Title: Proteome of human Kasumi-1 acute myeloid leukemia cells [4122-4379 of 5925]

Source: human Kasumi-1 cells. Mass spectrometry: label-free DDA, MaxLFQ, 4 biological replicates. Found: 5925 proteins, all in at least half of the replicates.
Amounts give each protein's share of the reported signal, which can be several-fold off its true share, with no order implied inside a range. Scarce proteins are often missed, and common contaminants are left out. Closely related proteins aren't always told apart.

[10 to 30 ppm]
• ALG8
• ANKRD13A
• ANKRD35
• ANKS1A
• ARL8A
• ATP6AP1
• ATXN3
• AURKA
• BPHL
• BRAF
• BUB1
• BUD13
• C1QTNF4
• C6orf120
• CASC3
• CASP7
• CCDC59
• CCDC90B
• CCNH
• CCS
• CD180
• CD2BP2
• CD46
• CDCA8
• CDK2AP1/CDK2AP2
• CDYL
• CEP41
• CEPT1
• CETN3
• CHMP5
• CHUK
• CIAO3
• CMIP
• CNNM3
• COG7
• COMMD5
• COQ7
• COX7A2L
• COX8A
• CTTN
• DIS3L2
• DLGAP4
• DMD
• DNAAF10
• DNAJC17
• DNMBP
• DOK2
• DROSHA
• DSCC1
• DUS1L
• DYM
• ECD
• EHHADH
• EIF2AK4
• EIF4E2
• ELP5
• EMILIN1
• EP300
• FAM32A
• FAM76B
• FBXO7
• FLOT1
• FMR1
• FNDC3A
• FOXK2
• FTSJ1
• FYCO1
• GCC2
• GEMIN6
• GEMIN8
• GET4
• GGA2
• GGPS1
• GIPC1
• GMFB
• GNG10/DNAJC25
• GOLGA4
• GTF2H1
• GTF2H4
• GYPC
• HAUS1
• HDAC3
• HECTD1
• HMG20B
• HMGA2
• HMGCR
• HPS6
• HSPG2
• HVCN1
• IER3IP1
• IFT25
• IFT27
• IGFBP4
• IL1RAP
• INTS10
• INTS8
• ITM2B
• KNOP1
• LAMTOR2
• LCMT1
• LPCAT4
• MAEA
• MAN1B1
• MAP4K2
• MAPK3
• MARK3
• MBD1
• MBD4
• MEAF6
• MED15
• MED17
• MED20
• MED22
• MED4
• MELTF
• METTL1
• METTL14
• METTL16
• MFF
• MGAT1
• MGME1
• MICALL1
• MICALL2
• MIOS
• MIS18BP1
• MKKS
• MLF2
• MLYCD
• MPG
• MRM3
• MRPL40
• MRPL54
• MRPL55
• MRPS33
• MT-ND4
• MTG1
• MVK
• MYC
• MZT2A
• NAA20
• NAA35
• NAXD
• NCAPH2
• NEPRO
• NFYC
• NKTR
• NLRX1
• NME6
• NMI
• NOPCHAP1
• NPEPL1
• NPRL2
• NRM
• NSMCE3
• NSUN6
• NT5DC2
• ODR4
• ORC6
• ORMDL1
• OSBPL3
• PARG
• PCBD2
• PDP1
• PDRG1
• PEX16
• PGM2L1
• PGM3
• PHF10
• PHF14
• PIGG
• PIK3C2A
• PIKFYVE
• PIP4K2C
• PLA2G4A
• PLEKHO2
• PLK1
• PLPPR3
• PMS2
• POLD3
• POLR2L
• PPFIBP1
• PRKCI
• PRPF18
• RAB37
• RABEP2
• RABGAP1L
• RAC3
• RAP2C
• RASA1
• RCOR3
• RFX1
• RGPD3
• RMND5A
• RPUSD2
• RSBN1
• RTN1
• RWDD4
• RXRB
• SDHD
• SELENOH
• SELENOO
• SEMA4D
• SEPTIN5
• SERINC1
• SETD1A
• SETD2
• SETD7
• SETMAR
• SHANK3
• SHKBP1
• SIAE
• SLC19A1
• SLC25A40
• SLC33A1
• SLC35B2
• SMG8
• SMIM11
• SRD5A3
• STK11IP
• STK24
• STK39
• TAF7
• TAF9
• TARBP2
• TAX1BP1
• TBC1D10B
• TFDP1
• TMEM11
• TMEM131
• TMPPE
• TOR1A
• TP53BP1
• TRAF3IP3
• TRAPPC4
• TRAPPC9
• TRIM21
• TUBA4A
• TYW3
• UBAC1
• UBE2B
• UBE2D1/UBE2D4
• USP16
• USP22
• UXT
• VMA21
• VPS72
• WASF1
• WDR91
• XPNPEP3
• XPO6
• XYLB
• XYLT1
• YRDC
• ZFAND6
• ZGPAT
• ZNF460
• ZNF593
• ZNF830